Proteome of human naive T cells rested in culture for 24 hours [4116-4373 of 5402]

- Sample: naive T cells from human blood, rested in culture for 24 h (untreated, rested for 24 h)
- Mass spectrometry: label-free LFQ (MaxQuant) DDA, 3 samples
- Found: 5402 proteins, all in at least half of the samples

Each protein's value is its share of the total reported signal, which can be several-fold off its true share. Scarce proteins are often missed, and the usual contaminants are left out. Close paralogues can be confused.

rank,symbol,accession,amount (ppm),detected_in
4116,RPS6KB2,Q9UBS0,5.3,3/3
4117,MRPL48,Q96GC5,5.3,3/3
4118,MAD2L1,Q13257,5.3,3/3
4119,E2F4,Q16254,5.3,3/3
4120,MSL1,Q68DK7,5.2,3/3
4121,NEDD1,Q8NHV4,5.2,3/3
4122,GABARAPL2,P60520,5.2,2/3
4123,ELOA,Q14241,5.2,3/3
4124,THTPA,Q9BU02,5.2,3/3
4125,COG3,Q96JB2,5.2,3/3
4126,LPP,Q93052,5.2,3/3
4127,PRMT2,P55345,5.2,3/3
4128,DNAJC19,Q96DA6,5.2,3/3
4129,COG8,Q96MW5,5.2,3/3
4130,THG1L,Q9NWX6,5.2,3/3
4131,ASCC2,Q9H1I8,5.2,2/3
4132,TMEM70,Q9BUB7,5.1,3/3
4133,SESN2,P58004,5.1,3/3
4134,OTUD6B,Q8N6M0,5.1,3/3
4135,ITGB6,P18564,5.1,3/3
4136,TAF5L,O75529,5.1,3/3
4137,TEP1,Q99973,5.1,3/3
4138,UBE4B,O95155,5.1,3/3
4139,CHP1,Q99653,5.1,3/3
4140,MRPL55,Q7Z7F7,5.1,3/3
4141,NSMCE1,Q8WV22,5.1,3/3
4142,MLH1,P40692,5.1,3/3
4143,RBM45,Q8IUH3,5,2/3
4144,ACP6,Q9NPH0,5,3/3
4145,PSMG1,O95456,5,3/3
4146,NFATC3,Q12968,5,3/3
4147,ORAI1,Q96D31,5,3/3
4148,MAP3K4,Q9Y6R4,5,3/3
4149,PDRG1,Q9NUG6,5,3/3
4150,IGLV1-47/IGLV1-44,P01700,5,2/3
4151,RTN4IP1,Q8WWV3,5,3/3
4152,RALGAPA1,Q6GYQ0,5,3/3
4153,DCTN5,Q9BTE1,5,3/3
4154,DNAJA4,Q8WW22,5,3/3
4155,PBX2,P40425,5,3/3
4156,KAT5,Q92993,5,3/3
4157,RXRB,P28702,5,2/3
4158,DAD1,P61803,5,3/3
4159,AGPAT3,Q9NRZ7,5,2/3
4160,GNL2,Q13823,5,3/3
4161,F11R,Q9Y624,5,2/3
4162,MSL2,Q9HCI7,5,3/3
4163,PECAM1,P16284,5,2/3
4164,MTRES1,Q9P0P8,5,3/3
4165,EARS2,Q5JPH6,5,3/3
4166,KLC4,Q9NSK0,4.9,3/3
4167,CDC37L1,Q7L3B6,4.9,3/3
4168,EMSY,Q7Z589,4.9,3/3
4169,ATPAF2,Q8N5M1,4.9,3/3
4170,STX7,O15400,4.9,3/3
4171,RPAIN,Q86UA6,4.9,3/3
4172,MTMR14,Q8NCE2,4.9,2/3
4173,GEMIN4,P57678,4.9,3/3
4174,BECN1,Q14457,4.9,3/3
4175,IL7R,P16871,4.9,3/3
4176,EMC2,Q15006,4.9,2/3
4177,SARM1,Q6SZW1,4.9,3/3
4178,TXLNA,P40222,4.9,2/3
4179,SLU7,O95391,4.9,3/3
4180,LOC728743,B7ZLF3,4.9,2/3
4181,STAP1,Q9ULZ2,4.8,3/3
4182,ZNF622,Q969S3,4.8,2/3
4183,TRAF6,Q9Y4K3,4.8,3/3
4184,GALE,Q14376,4.8,2/3
4185,SOS1,Q07889,4.8,3/3
4186,MYO1F,O00160,4.8,2/3
4187,SPTLC1,O15269,4.8,3/3
4188,CDIPT,O14735,4.8,3/3
4189,TBC1D10B,Q4KMP7,4.8,3/3
4190,FBXO22,Q8NEZ5,4.8,2/3
4191,DCP1B,Q8IZD4,4.8,3/3
4192,MYO1C,O00159,4.8,3/3
4193,POLG,P54098,4.8,3/3
4194,BCAS3,Q9H6U6,4.8,3/3
4195,MCAT,Q8IVS2,4.8,3/3
4196,TSR2,Q969E8,4.8,2/3
4197,NCOA3,Q9Y6Q9,4.8,3/3
4198,AUP1,Q9Y679,4.8,2/3
4199,ELP6,Q0PNE2,4.7,3/3
4200,CNTROB,Q8N137,4.7,3/3
4201,MINDY1,Q8N5J2,4.7,3/3
4202,EHBP1L1,Q8N3D4,4.7,3/3
4203,TRAF1,Q13077,4.7,3/3
4204,MTHFD1L,Q6UB35,4.7,2/3
4205,DHCR7,Q9UBM7,4.7,3/3
4206,TIMM29,Q9BSF4,4.7,2/3
4207,F8A1,P23610,4.7,3/3
4208,THUMPD3,Q9BV44,4.7,3/3
4209,UBE4A,Q14139,4.7,3/3
4210,SYNJ2,O15056,4.7,3/3
4211,KLHL22,Q53GT1,4.7,3/3
4212,ADO,Q96SZ5,4.7,2/3
4213,IGHA2,A0A0G2JMB2,4.7,2/3
4214,FUNDC2,Q9BWH2,4.7,2/3
4215,PARP16,Q8N5Y8,4.7,3/3
4216,NENF,Q9UMX5,4.7,3/3
4217,IREB2,P48200,4.7,3/3
4218,CFI,P05156,4.7,2/3
4219,PSMG4,Q5JS54,4.7,3/3
4220,CDC27,P30260,4.7,3/3
4221,SH2D2A,Q9NP31,4.7,2/3
4222,HMBS,P08397,4.6,3/3
4223,EMC7,Q9NPA0,4.6,2/3
4224,TBC1D24,Q9ULP9,4.6,3/3
4225,ALDH7A1,P49419,4.6,3/3
4226,PTRH2,Q9Y3E5,4.6,2/3
4227,VPS37A,Q8NEZ2,4.6,3/3
4228,PGS1,Q32NB8,4.6,3/3
4229,CCDC59,Q9P031,4.6,2/3
4230,NUDT9,Q9BW91,4.6,3/3
4231,MBOAT7,Q96N66,4.6,2/3
4232,JMJD6,Q6NYC1,4.6,3/3
4233,MARF1,Q9Y4F3,4.6,3/3
4234,SRFBP1,Q8NEF9,4.6,2/3
4235,ABHD12,Q8N2K0,4.6,3/3
4236,URB2,Q14146,4.6,2/3
4237,RCC1L,Q96I51,4.6,3/3
4238,HIF1AN,Q9NWT6,4.6,3/3
4239,APCS,P02743,4.5,2/3
4240,UQCC1,Q9NVA1,4.5,2/3
4241,NTHL1,P78549,4.5,2/3
4242,AGFG2,O95081,4.5,3/3
4243,NEFL,P07196,4.5,3/3
4244,NCOR2,Q9Y618,4.5,3/3
4245,OXA1L,Q15070,4.5,2/3
4246,NOB1,Q9ULX3,4.5,2/3
4247,NPAT,Q14207,4.5,2/3
4248,NDC1,Q9BTX1,4.5,2/3
4249,LAMTOR4,Q0VGL1,4.5,3/3
4250,GABPB2,Q8TAK5,4.5,3/3
4251,TMEM87A,Q8NBN3,4.5,3/3
4252,UXS1,Q8NBZ7,4.5,3/3
4253,BRD7,Q9NPI1,4.5,3/3
4254,GLMN,Q92990,4.5,3/3
4255,DENND4B,O75064,4.4,3/3
4256,EHMT2,Q96KQ7,4.4,3/3
4257,NDUFB2,O95178,4.4,2/3
4258,GOSR1,O95249,4.4,3/3
4259,TBCE,Q15813,4.4,2/3
4260,PPP4R3B,Q5MIZ7,4.4,2/3
4261,MSL3/MSL3B,Q8N5Y2,4.4,3/3
4262,POLR3C,Q9BUI4,4.4,3/3
4263,LMF2,Q9BU23,4.4,3/3
4264,LEMD3,Q9Y2U8,4.4,2/3
4265,BSG,P35613,4.4,2/3
4266,ELP4,Q96EB1,4.4,2/3
4267,RFX5,P48382,4.4,3/3
4268,TOX4,O94842,4.4,2/3
4269,DDHD2,O94830,4.4,3/3
4270,FBXO30,Q8TB52,4.4,3/3
4271,FBXW2,Q9UKT8,4.4,3/3
4272,IGF2R,P11717,4.4,3/3
4273,PTPRE,P23469,4.4,3/3
4274,IGKV1-5,P01602,4.4,2/3
4275,RAB29,O14966,4.3,2/3
4276,SLC2A3/SLC2A14,P11169,4.3,2/3
4277,OSBPL11,Q9BXB4,4.3,3/3
4278,SAAL1,Q96ER3,4.3,3/3
4279,PI4KA,P42356,4.3,3/3
4280,TADA1,Q96BN2,4.3,3/3
4281,MTIF3,Q9H2K0,4.3,2/3
4282,INO80,Q9ULG1,4.3,3/3
4283,KATNA1,O75449,4.3,3/3
4284,GLE1,Q53GS7,4.3,3/3
4285,NIBAN2,Q96TA1,4.3,3/3
4286,PHF10,Q8WUB8,4.3,3/3
4287,UQCR11,O14957,4.3,2/3
4288,RAD1,O60671,4.3,2/3
4289,CFAP298,P57076,4.3,3/3
4290,GPHN,Q9NQX3,4.3,3/3
4291,TAF7,Q15545,4.2,3/3
4292,DCTN6,O00399,4.2,3/3
4293,C5orf22,Q49AR2,4.2,3/3
4294,CACTIN,Q8WUQ7,4.2,3/3
4295,ATPAF1,Q5TC12,4.2,3/3
4296,CLPX,O76031,4.2,2/3
4297,NFU1,Q9UMS0,4.2,2/3
4298,CTBS,Q01459,4.2,3/3
4299,COMMD6,Q7Z4G1,4.2,3/3
4300,ZBTB4,Q9P1Z0,4.2,2/3
4301,ZNF740,Q8NDX6,4.2,3/3
4302,SGF29,Q96ES7,4.2,3/3
4303,LDB1,Q86U70,4.2,3/3
4304,POT1,Q9NUX5,4.2,2/3
4305,VMAC,Q2NL98,4.2,3/3
4306,APBA2,Q99767,4.2,3/3
4307,ITPRIP,Q8IWB1,4.2,2/3
4308,ENPP4,Q9Y6X5,4.2,3/3
4309,FASTKD5,Q7L8L6,4.2,3/3
4310,AFTPH,Q6ULP2,4.2,3/3
4311,DSP,P15924,4.2,2/3
4312,MAN2B1,O00754,4.2,3/3
4313,DOHH,Q9BU89,4.2,2/3
4314,MTCH1,Q9NZJ7,4.2,2/3
4315,KRAS,P01116,4.2,3/3
4316,CNST,Q6PJW8,4.2,2/3
4317,HS1BP3,Q53T59,4.1,2/3
4318,GTF2E2,P29084,4.1,3/3
4319,FBXO4,Q9UKT5,4.1,3/3
4320,HLTF,Q14527,4.1,2/3
4321,XPO6,Q96QU8,4.1,2/3
4322,OXLD1,Q5BKU9,4.1,2/3
4323,Mgu,P10746,4.1,3/3
4324,OSBPL9,Q96SU4,4.1,3/3
4325,FUCA1,P04066,4.1,3/3
4326,MARS2,Q96GW9,4.1,3/3
4327,NSMCE4A,Q9NXX6,4.1,3/3
4328,CDK17,Q00537,4.1,3/3
4329,TMBIM6,P55061,4.1,3/3
4330,MRPL33,O75394,4.1,2/3
4331,SHARPIN,Q9H0F6,4.1,3/3
4332,EGLN1,Q9GZT9,4.1,2/3
4333,NEPRO,Q6NW34,4.1,2/3
4334,TRAM1,Q15629,4.1,2/3
4335,CCDC43,Q96MW1,4.1,3/3
4336,COG2,Q14746,4.1,3/3
4337,COG1,Q8WTW3,4.1,3/3
4338,TBK1,Q9UHD2,4.1,3/3
4339,TUT7,Q5VYS8,4.1,2/3
4340,MRPS26,Q9BYN8,4.1,2/3
4341,PIK3CG,P48736,4.1,2/3
4342,DNLZ,Q5SXM8,4.1,2/3
4343,CIZ1,Q9ULV3,4.1,3/3
4344,IRF4,Q15306,4.1,2/3
4345,RAB2B,Q8WUD1,4.1,2/3
4346,TOE1,Q96GM8,4.1,3/3
4347,MRPS33,Q9Y291,4.1,2/3
4348,LRPAP1,P30533,4,3/3
4349,MAP3K7,O43318,4,3/3
4350,MT-ND4,P03905,4,3/3
4351,MCRS1,Q96EZ8,4,2/3
4352,BPIFB1,Q8TDL5,4,2/3
4353,RLIG1,Q8N999,4,2/3
4354,NXT2,Q9NPJ8,4,3/3
4355,FAM98C,Q17RN3,4,3/3
4356,TRAPPC13,A5PLN9,4,3/3
4357,XIAP,P98170,4,2/3
4358,DCP2,Q8IU60,4,3/3
4359,PDE3B,Q13370,4,2/3
4360,PATL1,Q86TB9,4,3/3
4361,SIRPG,Q9P1W8,4,2/3
4362,CLK3,P49761,4,3/3
4363,STX16,O14662,4,3/3
4364,TCF25,Q9BQ70,4,3/3
4365,MTMR3,Q13615,4,3/3
4366,GNL3L,Q9NVN8,4,2/3
4367,RMND5A,Q9H871,3.9,3/3
4368,VIPAS39,Q9H9C1,3.9,3/3
4369,RNF220,Q5VTB9,3.9,2/3
4370,SETX,Q7Z333,3.9,2/3
4371,MRPS12,O15235,3.9,3/3
4372,TMX2,Q9Y320,3.9,2/3
4373,TPD52,P55327,3.9,3/3